# Mus musculus Ugt2a3 UDP-glucuronosyltransferase 2A3 [Q8BWQ1]

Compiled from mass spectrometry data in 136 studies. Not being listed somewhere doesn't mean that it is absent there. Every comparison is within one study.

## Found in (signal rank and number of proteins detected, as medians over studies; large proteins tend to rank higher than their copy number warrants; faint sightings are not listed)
hepatocytes  no. 250 of 3900 (5 studies, 160 to 1200)
liver  no. 370 of 4500 (97 studies, middle half 280 to 580)
primary hepatocytes  no. 440 of 4900 (2 studies, 230 to 660)
jejunum  no. 850 of 5400 (3 studies, 490 to 4000)
intestinal organoids  no. 1100 of 5300 (2 studies, 570 to 1600)
liver-recruited macrophages  no. 1000 of 4600 (1 study)
intestine  no. 1100 of 4500 (3 studies, 690 to 1300)
small intestine  no. 1400 of 6000 (2 studies, 600 to 2200)
colon  no. 1800 of 8800 (3 studies, 1700 to 2000)
small intestine epithelium  no. 1300 of 4200 (2 studies, 520 to 2100)
cecum  no. 1300 of 4200 (1 study)
liver sinusoidal endothelial cells  no. 2000 of 6500 (1 study)
Paneth cells (Mus musculus with Salmonella enterica)  no. 1700 of 4600 (1 study)
gastric epithelial cells  no. 1600 of 4400 (1 study)
quadriceps muscle  no. 1700 of 4000 (1 study)
Paneth cells  no. 1900 of 4600 (1 study)
colon epithelial cells  no. 2700 of 5800 (2 studies, 650 to 4700)
kidney  no. 4000 of 6700 (3 studies, 1900 to 4800)
glomeruli  no. 4900 of 9700 (1 study)
subcutaneous adipose tissue  no. 5900 of 8700 (1 study)

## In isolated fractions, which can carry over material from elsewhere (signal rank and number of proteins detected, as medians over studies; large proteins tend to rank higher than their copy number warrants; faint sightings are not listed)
liver, cytoplasm  no. 230 of 6600 (1 study)
liver, nuclear extract  no. 320 of 6500 (1 study)
intestine, integral membranes  no. 190 of 1900 (1 study)
primary hepatocytes, insoluble fraction  no. 220 of 2200 (1 study)
liver, mitochondria  no. 210 of 1900 (6 studies, 70 to 300)
liver, membranes  no. 410 of 3500 (1 study)
liver, post-nuclear supernatant  no. 700 of 3800 (1 study)
liver, nucleus  no. 630 of 2800 (1 study)

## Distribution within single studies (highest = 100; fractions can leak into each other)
liver 100, brain 3, kidney 2
liver 100, kidney 10, brain 9
liver 100, small intestine 26, stomach 6

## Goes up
differentiated enterocyte-like state (Wnt inhibition with IWP-2) vs crypt-like state (Wnt stimulation with CHIR99021), in mini-gut organoids grown from mouse Lgr5+ intestinal stem cells in Matrigel: 8.4x (n=3)
differentiated (Wnt inhibition, IWP-2) vs crypt-like (Wnt stimulation, CHIR99021), in mini-gut organoids grown in Matrigel from mouse Lgr5+ intestinal stem cells: 8.4x (n=3)
4-OHT-induced Cdk8 deletion (Cdk8/19 knockout) vs ethanol vehicle, in small intestinal organoids from VillinCreER T2 Cdk8 flox/flox Cdk19 knockout mice: 1.7x (n=3)
NPLC0393 vs no NPLC0393, both with CCl4, in liver of male C57BL/6 mice: 2.2x (n=3)
4 weeks vs 1 week of age, in liver of C57BL/6J mice: 9.7x (n=10)
p62 T352A knock-in vs p62 wild type, both with hepatocyte Atg7 knockout, in cytoplasmic fraction of livers from 3-month-old C57BL/6 mice: 2.2x
24 h 2D culture of primary hepatocytes vs whole liver, in primary hepatocytes isolated from liver of adult male C57BL/6NTac mice and 2D-cultured vs liver of adult male C57BL/6NTac mice: 2.6x (n=8)

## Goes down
wild-type C. rodentium-attached cells (6 dpi) vs uninfected, in EpCAM+ colonic epithelial cells sorted from distal colon of C57BL/6 mice: 1.9x (n=3)
CRM12 C. rodentium-attached cells (6 dpi) vs uninfected, in EpCAM+ colonic epithelial cells sorted from distal colon of C57BL/6 mice: 1.5x (n=3)
DEN-induced tumor vs saline-treated liver, in mitochondria isolated from liver of adult C3H/HeJ mice: 1.8x (n=8)
DEN-induced tumor vs nontumor tissue of DEN-treated mice, in mitochondria isolated from liver of adult C3H/HeJ mice: 1.5x (n=9)
Apc/Smad4 intestinal cancer cachexia vs wild-type littermates, females, in liver of C57BL/6N-background mice: 1.9x (n=2)
Apc/Smad4 intestinal cancer cachexia vs wild-type littermates, males, in liver of C57BL/6N-background mice: 1.6x (n=2)
SEKI melanoma xenograft cachexia vs tumour-free controls, females, in liver of BALB/c nude mice: 2x (n=2)
SEKI melanoma xenograft cachexia vs tumour-free controls, males, in liver of BALB/c nude mice: 1.8x (n=2)
CCl4 vs olive oil control, in liver of male C57BL/6 mice: 1.9x (n=3)
MYC-driven hepatocellular carcinoma (MYC on) vs normal liver (MYC off), in liver of LAP-tTA/tetO-MYC mice: 4x (n=9)
NRF1 knockout vs control, in liver of adult C57BL/6 mice: 1.7x (n=12)
hepatocyte Tsc1 knockout with RagA GTP vs wild type, in livers of adult female mice after 24 h fasting: 1.5x (n=4)
advanced NASH (fibrotic) vs normal, in liver of mice: 2x (n=8)
liver-specific Lonp1 knockout vs wild type, in liver of mice: 7.5x (n=3)
hepatocyte-specific Atg7 knockout vs control, in cytoplasmic fraction of livers from 3-month-old C57BL/6 mice: 2.2x
hepatocyte Atg7 knockout with p62 S351A vs control, in cytoplasmic fraction of livers from 3-month-old C57BL/6 mice: 1.7x
C26 tumour-bearing cachexia vs PBS control, both vehicle-treated, in liver of adult male CD2F1 mice: 1.6x (n=4)
high-fat diet vs normal chow diet, in liver of mice: 1.6x (n=8)

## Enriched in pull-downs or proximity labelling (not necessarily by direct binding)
RACK2 pull-down vs beads without RACK2, in pull-downs with avidin beads from mouse liver lysate: 3.6x (n=2)

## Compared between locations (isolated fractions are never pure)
kidney vs liver, ZT7, in Mus musculus nuclear extract: quantified only in Liver ZT7 (n=3)
liver vs brain, in Mus musculus: 32x higher (n=2)
liver vs brain, in Mus musculus: 11x higher (n=2)
lung vs liver, ZT7, in Mus musculus nuclear extract: quantified only in Liver ZT7 (n=3)